Felis catus AB hydrolase-1 domain-containing protein (BPHL)

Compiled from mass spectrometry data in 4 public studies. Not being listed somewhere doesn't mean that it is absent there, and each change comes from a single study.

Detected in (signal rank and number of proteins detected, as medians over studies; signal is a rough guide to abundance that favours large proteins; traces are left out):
- brain [no. 300 of 1300 (1 study)]
- oocytes [no. 630 of 3200 (1 study)]
- renal cortex [no. 740 of 2600 (1 study)]
- renal medulla [no. 750 of 2400 (1 study)]
- skeletal muscle [no. 1200 of 2100 (1 study)]